== Nicastrin (NCSTN) in Gallus gallus [H9KZL2] ==

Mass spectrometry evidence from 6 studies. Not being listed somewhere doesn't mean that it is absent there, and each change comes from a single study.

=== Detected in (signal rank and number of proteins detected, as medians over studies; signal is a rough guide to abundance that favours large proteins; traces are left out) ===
brain	no. 1900 of 6300 (1 study)
DT40 cells	no. 2200 of 6100 (1 study)
liver	no. 2300 of 5300 (1 study)
chondrogenic micromass culture	no. 2700 of 5900 (1 study)
bursa of Fabricius (Gallus gallus with Reticuloendotheliosis virus)	no. 3100 of 5600 (1 study)

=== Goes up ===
chondrogenic micromass cultures from chicken embryonic limb bud chondroprogenitor cells; day 6 vs day 1 of chondrogenic culture: 1.6x (n=3)

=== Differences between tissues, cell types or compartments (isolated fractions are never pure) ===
Gallus gallus embryo cells; migrasomes (collagen) vs cell body: 2.8x higher (n=3)
Gallus gallus embryo cells; migrasomes (trypsin) vs cell body: 2.5x higher (n=2)